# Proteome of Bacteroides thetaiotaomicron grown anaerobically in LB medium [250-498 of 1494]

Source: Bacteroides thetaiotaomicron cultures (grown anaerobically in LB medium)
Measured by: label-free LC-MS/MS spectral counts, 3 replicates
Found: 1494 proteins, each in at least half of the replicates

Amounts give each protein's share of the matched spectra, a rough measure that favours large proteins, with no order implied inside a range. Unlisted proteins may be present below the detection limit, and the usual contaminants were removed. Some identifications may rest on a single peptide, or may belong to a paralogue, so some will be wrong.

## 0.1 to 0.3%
gene,protein_name
BT_0535,Iron-containing alcohol dehydrogenase
BT_1194,"Outer membrane protein, OmpA family"
BT_3767,Lactaldehyde reductase
BT_3934,Putative phospho-2-dehydro-3-deoxyheptonate aldolase/chorismate mutase
BT_3959,SusD homolog
BT_4554,Purine nucleoside phosphorylase II
BT_4591,N utilization substance protein B homolog
gyrB,DNA gyrase subunit B
hisS,Histidine--tRNA ligase
hutU,Urocanate hydratase
nusA,Transcription termination/antitermination protein NusA
pheT,Phenylalanine--tRNA ligase beta subunit
pyrB,Aspartate carbamoyltransferase catalytic subunit
rplA,Large ribosomal subunit protein uL1
rplR,Large ribosomal subunit protein uL18
ssb,Single-stranded DNA-binding protein

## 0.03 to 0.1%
gene,description
adk,Adenylate kinase
argB,Acetylglutamate kinase
argC,N-acetyl-gamma-glutamyl-phosphate reductase
argF',N-succinylornithine carbamoyltransferase
argS,Arginine--tRNA ligase
BT_0083,RiboL-PSP-HEPN domain-containing protein
BT_0157,DUF4251 domain-containing protein
BT_0185,Stress responsive A/B barrel domain-like protein
BT_0250,Dihydroorotase
BT_0311,Lipoamide acyltransferase component of branched-chain alpha-keto acid dehydrogenase complex
BT_0317,SusC homolog
BT_0321,Cytidine/deoxycytidylate deaminase
BT_0329,Ketoisovalerate oxidoreductase subunit vorA
BT_0330,Ketoisovalerate oxidoreductase subunit vorA
BT_0331,Ketoisovalerate oxidoreductase subunit vorB
BT_0374,AAA-ATPase-like domain-containing protein
BT_0408,YtxH domain-containing protein
BT_0430,Indolepyruvate oxidoreductase subunit IorA
BT_0459,Beta-hexosaminidase
BT_0489,Putative gluconate aldolase
BT_0532,Anthranilate synthase component I
BT_0550,Putative glycerophosphodiester phosphodiesterase
BT_0555,Amidophosphoribosyltransferase
BT_0574,RNA polymerase Rpb6
BT_0587,Prolyl oligopeptidase family protein
BT_0631a,Winged helix-turn-helix domain-containing protein
BT_0730,Putative mRNA-binding protein
BT_0748,Ribose-phosphate pyrophosphokinase
BT_0770,YhcH/YjgK/YiaL family protein
BT_0771,"1,4-alpha-glucan branching enzyme"
BT_0773,Alpha-amylase 3
BT_0807,"DnaK suppressor protein, putative"
BT_0837,ATP-dependent protease
BT_0854,Uncharacterized protein
BT_0875,Beta-ureidopropionase
BT_0901,Putative universal stress protein UspA
BT_0902,DNA-binding protein
BT_0904,Protein BatD
BT_0924,S-layer domain containing protein
BT_1039,SusD homolog
BT_1040,SusC homolog
BT_1072,DUF4251 domain-containing protein
BT_1115,Aldo/keto reductase
BT_1185,OmpA-related protein
BT_1219,Putative peroxidase family protein
BT_1259,Choloylglycine hydrolase
BT_1292,Thiol:disulfide interchange protein
BT_1298,V-type ATP synthase subunit B
BT_1359,Tetratricopeptide repeat family protein
BT_1365,DUF3127 domain-containing protein
BT_1370,NAD dependent nucleotide-diphosphate-sugar epimerase
BT_1383,"Oxidoreductase, aldo/keto reductase"
BT_1428,ABM domain-containing protein
BT_1433,Putative oxidoreductase
BT_1435,YtxH domain-containing protein
BT_1456,Thioredoxin (TRX)
BT_1477,Fucose isomerase
BT_1499,DNA-binding protein HU
BT_1560,Nicotinate-nucleotide pyrophosphorylase
BT_1575,Putative dehydrogenase
BT_1576,Putative Pirin family protein
BT_1624,Putative secreted sulfatase
BT_1642,AAA-ATPase-like domain-containing protein
BT_1681,Putative carbonic anhydrase
BT_1685,Lactoylglutathione lyase and related protein
BT_1700,AAA-ATPase-like domain-containing protein
BT_1713,2-keto-3-deoxy-D-glycero-D-galacto-9-phosphonononic acid phosphatase
BT_1719,Sulfopyruvate decarboxylase subunit beta
BT_1723,Polysialic acid transport protein kpsD
BT_1757,Fructokinase
BT_1759,"Levanase (2,6-beta-D-fructofuranosidase)"
BT_1760,Glycoside hydrolase family 32
BT_1762,SusD homolog
BT_1763,SusC homolog
BT_1764,Aldose 1-epimerase family protein
BT_1784,Uncharacterized protein
BT_1915,Pyruvate carboxylase subunit A
BT_1923,O-acetylhomoserine (Thiol)-lyase
BT_1955,Putative cell wall biogenesis protein
BT_1974,"Metallopeptidase family M24, putative Xaa-Pro dipeptidase"
BT_2008,YicC-like family protein
BT_2016,"dTDP-glucose 4,6-dehydratase"
BT_2053,Biopolymer transporter ExbD
BT_2055,Putative biopolymer transport protein
BT_2058,Putative isoprenyl synthetase
BT_2071,Isocitrate dehydrogenase
BT_2074,Ketol-acid reductoisomerase
BT_2079,Peptidyl-prolyl cis-trans isomerase
BT_2144,Putative oxidoreductase
BT_2154,Putative long-chain-fatty-acid--CoA ligase
BT_2157,3-keto-disaccharide hydrolase
BT_2165,Two-component system response regulator
BT_2257,"Lipoprotein, putative"
BT_2388,Uncharacterized protein
BT_2403,Aspartokinase/homoserine dehydrogenase
BT_2430,Hexokinase type III
BT_2437,DUF4136 domain-containing protein
BT_2499,Peptide methionine sulfoxide reductase msrA/msrB
BT_2551,Phosphate butyryltransferase
BT_2624,DUF4361 domain-containing protein
BT_2693,Formiminotransferase-cyclodeaminase
BT_2736,Ribosomal protein L10
BT_2787,GTP-binding elongation factor family protein TypA/BipA
BT_2798,Carboxy-terminal processing protease
BT_2805,SusC homolog
BT_2811,Alkyl hydroperoxide reductase subunit F
BT_2835,Protein-export membrane protein SecD/SecF
BT_2836,2-oxoglutarate synthase subunit korA
BT_2837,2-oxoglutarate synthase subunit korB
BT_2924,Acetyl-CoA synthetase
BT_2976,Peptidyl-prolyl cis-trans isomerase
BT_2978,Transcriptional regulator
BT_3055,Succinate dehydrogenase iron-sulfur protein
BT_3146,TenA family transcriptional activator-like protein
BT_3184,L-aspartate oxidase
BT_3260,DNA polymerase I
BT_3338,AcrB/AcrD family multidrug resistance protein
BT_3339,AcrA/AcrE family multidrug resistance protein
BT_3361a,DUF4254 domain-containing protein
BT_3406,ABC transporter permease
BT_3407,ABC transporter ATP-binding protein
BT_3408,Fe-S cluster assembly protein SufD
BT_3445,Cell division protein ftsA
BT_3549,Acetylornithine deacetylase
BT_3551,Putative zinc protease
BT_3561,DUF5689 domain-containing protein
BT_3769,DUF4890 domain-containing protein
BT_3774,Alpha-mannosidase
BT_3780,"Putative glycosidase, PH117-related"
BT_3781,Glycoside hydrolase family 125 protein
BT_3784,"Putative alpha-1,2-mannosidase"
BT_3791,Concanavalin A-like lectin/glucanase
BT_3811,Putative endothelin-converting enzyme
BT_3844,ATP-dependent DNA helicase recQ
BT_3852,Major outer membrane protein OmpA
BT_3885,"Putative phosphohydrolase, Icc family"
BT_3892,Branched-chain amino acid aminotransferase
BT_3901a,Conserved hypothetical membrane protein
BT_3905,Putative alkaline protease aprF
BT_3933,Chorismate mutase/prephenate dehydratase (TyrA)
BT_3935,Aminotransferase
BT_3936,Prephenate dehydratase
BT_3937,TPR domain-containing protein
BT_3963,Glycoside hydrolase family 92
BT_3983,SusC homolog
BT_3990,"Putative alpha-1,2-mannosidase"
BT_4211,Putative phosphoribosylformylglycinamidine cyclo-ligase
BT_4240,Aminoglycoside phosphotransferase domain-containing protein
BT_4241,Beta-galactosidase
BT_4303,Glycogen debranching enzyme-related protein (4-alpha-glucanotransferase)
BT_4305,Putative alpha-amylase
BT_4307,Putative glycogen synthase
BT_4320,Putative zinc protease
BT_4327,DUF4836 family protein
BT_4339,Glutamine synthetase
BT_4373,Putative lipoprotein
BT_4382,DUF4831 family protein
BT_4456,Putative electron transport protein
BT_4612,Saccharopine dehydrogenase
BT_4664,Tryptophan synthase
BT_4690,Alpha-amylase
BT_4715,Non-specific DNA-binding protein Dps
buk,Probable butyrate kinase
cmk,Cytidylate kinase
efp,Elongation factor P
fabH2,Beta-ketoacyl-[acyl-carrier-protein] synthase III 2
fbp,"Fructose-1,6-bisphosphatase class 3"
ffh,Signal recognition particle protein
floA,Flotillin-like protein FloA
folD,Bifunctional protein FolD
ftsZ,Cell division protein FtsZ
fucI,L-fucose isomerase
gcvH,Glycine cleavage system H protein
gcvT,Aminomethyltransferase
gltX,Glutamate--tRNA ligase
gpmA1,"2,3-bisphosphoglycerate-dependent phosphoglycerate mutase 1"
guaA1,GMP synthase [glutamine-hydrolyzing] 1
guaA2,Putative GMP synthase [glutamine-hydrolyzing] 2
hcp,Hydroxylamine reductase
hisI,Histidine biosynthesis bifunctional protein HisIE
hutI,Imidazolonepropionase
ilvD,Dihydroxy-acid dehydratase
infA,Translation initiation factor IF-1
ispG,4-hydroxy-3-methylbut-2-en-1-yl diphosphate synthase (flavodoxin)
ligA,DNA ligase
lpxC/fabZ,Bifunctional enzyme LpxC/FabZ
map,Methionine aminopeptidase
menD,2-succinyl-5-enolpyruvyl-6-hydroxy-3-cyclohexene-1-carboxylate synthase
mgsA,Methylglyoxal synthase
murD,UDP-N-acetylmuramoylalanine--D-glutamate ligase
murE,"UDP-N-acetylmuramoyl-L-alanyl-D-glutamate--2,6-diaminopimelate ligase"
nfo,Probable endonuclease 4
nqrA,Na(+)-translocating NADH-quinone reductase subunit A
nqrF,Na(+)-translocating NADH-quinone reductase subunit F
nuoC,NADH-quinone oxidoreductase subunit C/D
panB,3-methyl-2-oxobutanoate hydroxymethyltransferase
panC,Pantothenate synthetase
pdxA,4-hydroxythreonine-4-phosphate dehydrogenase
pdxJ,Pyridoxine 5'-phosphate synthase
pheS,Phenylalanine--tRNA ligase alpha subunit
phnW,2-aminoethylphosphonate--pyruvate transaminase
proC,Pyrroline-5-carboxylate reductase
purE,N5-carboxyaminoimidazole ribonucleotide mutase
pyrD,"Dihydroorotate dehydrogenase B (NAD(+)), catalytic subunit"
pyrF,Orotidine 5'-phosphate decarboxylase
pyrH,Uridylate kinase
recA,Protein RecA
rnr,Ribonuclease R
rny,Ribonuclease Y
rplC,Large ribosomal subunit protein uL3
rplE,Large ribosomal subunit protein uL5
rplF,Large ribosomal subunit protein uL6
rplI,Large ribosomal subunit protein bL9
rplK,Large ribosomal subunit protein uL11
rplP,Large ribosomal subunit protein uL16
rplQ,Large ribosomal subunit protein bL17
rplS,Large ribosomal subunit protein bL19
rplX,Large ribosomal subunit protein uL24
rplY,Large ribosomal subunit protein bL25
rpmE2,Large ribosomal subunit protein bL31B
rpsC,Small ribosomal subunit protein uS3
rpsE,Small ribosomal subunit protein uS5
rpsH,Small ribosomal subunit protein uS8
rpsJ,Small ribosomal subunit protein uS10
rpsM,Small ribosomal subunit protein uS13
rpsO,Small ribosomal subunit protein uS15
rpsQ1,Small ribosomal subunit protein uS17A
rpsR,Small ribosomal subunit protein bS18
rpsS,Small ribosomal subunit protein uS19
spt,Serine palmitoyltransferase
tyrS,Tyrosine--tRNA ligase
uxuA,Mannonate dehydratase
valS,Valine--tRNA ligase